## Human serum lipids in nonalcoholic fatty liver disease before leptin treatment (negative ion mode)

Serum was drawn from people with documented nonalcoholic fatty liver disease at the start of a study of subcutaneous leptin injections. Leptin is a hormone made by fat cells that signals energy stores to the brain and influences appetite and how the liver handles fat. The trial followed liver fat and inflammation in biopsies over a year of treatment. These samples come from the baseline visit and were profiled by liquid chromatography–mass spectrometry in negative ion mode, which favours free fatty acids and acidic or ethanolamine-containing phospholipids.

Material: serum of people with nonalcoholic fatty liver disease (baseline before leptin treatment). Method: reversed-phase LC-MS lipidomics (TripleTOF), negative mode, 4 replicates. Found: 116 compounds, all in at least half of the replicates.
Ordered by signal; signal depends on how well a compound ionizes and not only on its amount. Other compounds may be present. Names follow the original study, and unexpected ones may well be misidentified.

- FA 16:0
- FA 18:0
- FA 18:1
- FA 18:2
- PE P-38:5
- PC 36:3
- Arachidonic acid
- PE P-38:4
- FA 20:0
- PE P-36:4
- PE 38:4
- PE 36:2
- PE P-38:6
- PC 38:4
- FA 20:1
- PE 38:6
- PC 38:3
- PE 36:4
- PE 34:2
- PE P-36:3
- PE 36:3
- PE 38:5
- FA 20:2
- PC 36:1
- PE P-36:2
- PE P-34:2
- PC 38:5
- PE 40:6
- PE P-40:6
- PC 34:3
- PI 38:4
- FA 22:0
- PI 38:3
- LPE 18:2
- PE P-38:3
- FA 24:0
- PE 36:1
- PE 34:1
- PC 36:5
- PC 32:2
- PC 32:1
- PE 36:5
- PE 38:3
- PE P-40:5
- PE 34:3
- PE 40:5
- PC 33:2
- LPE 20:4
- FA 24:1
- PI 36:2
- LPE 18:1
- PC 32:0
- PC 40:6
- PE P-34:1
- LPE 18:0
- PC 35:2
- LPE 22:6
- PE P-36:1
- LPE 16:0
- PC 38:2
- PE 40:7
- PC 35:3
- PE P-36:5
- PG 36:2
- PC 33:1
- PC 40:5
- PC 38:7
- PC 30:0
- PI 37:4
- PE P-38:2
- PC 34:4
- FA 22:3
- PE 40:4
- PE 38:2
- PC 37:4
- PC 37:6
- PC 40:4
- FA 24:2
- Cer 18:1;O2/24:0
- LPE 22:5
- LPE 20:3
- PE P-40:3
- FA 22:2
- PI 34:2
- PE 37:4
- PI 38:5
- PE 35:2
- PG 33:0
- PC 37:2
- PE 32:1
- CerP 34:1
- PC 30:1
- PC 40:7
- PI 36:4
- PE 40:8
- Cer 18:1;O2/24:1
- PE P-42:5
- PI 40:5
- PC 28:0
- PC 37:3
- PI 34:1
- PE 36:0
- PE 38:1
- PG 38:4
- PC 42:10
- PE P-32:1
- PE P-34:3
- PI 40:6
- FA 24:3
- PC 40:2
- PA 34:2
- LPE 22:4
- Cer 18:1;O2/16:0
- PE 32:0
- LPE 20:5
- PI 38:6

Free palmitic, stearic, oleic and linoleic acids lead the list, followed by ethanolamine plasmalogens such as PE P-38:5 and PE P-38:4 and by free arachidonic acid. Many of the prominent diacyl PE and PC species carry 36 or 38 carbons with four or more double bonds, consistent with arachidonate-rich membrane lipids. Ranking in a single ion mode reflects how readily each class ionizes as much as how much is present, so triglycerides and cholesteryl esters are not represented here.